Small molecules identified in amylase-treated peanut powder

Peanut powder is ground, roasted or defatted peanut kernel used as an ingredient in therapeutic and supplementary foods. Here the powder had been treated with amylase, an enzyme that breaks starch down into sugars. It was extracted with ethanol and methanol and analysed by reversed-phase liquid chromatography with tandem mass spectrometry in positive ion mode, and compounds were named by matching fragment spectra to reference libraries.

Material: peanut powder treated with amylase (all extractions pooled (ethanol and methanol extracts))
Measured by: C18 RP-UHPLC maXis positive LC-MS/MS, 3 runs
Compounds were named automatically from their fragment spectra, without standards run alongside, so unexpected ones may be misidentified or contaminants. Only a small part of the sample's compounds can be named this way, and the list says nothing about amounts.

Glu-Tyr: found in 2 of 3 runs; Glycerophosphocholine: found in 2 of 3 runs; N6-Succinyladenosine: found in 2 of 3 runs; Riboflavin: found in 2 of 3 runs; Tryptophan: found in 2 of 3 runs; Tyrosine: found in 2 of 3 runs.

Glycerophosphocholine, a breakdown product of phosphatidylcholine, fits an oil-rich seed in which membrane lipids are partly degraded. Free tryptophan, tyrosine and the dipeptide Glu-Tyr point to some hydrolysis of the abundant peanut storage proteins.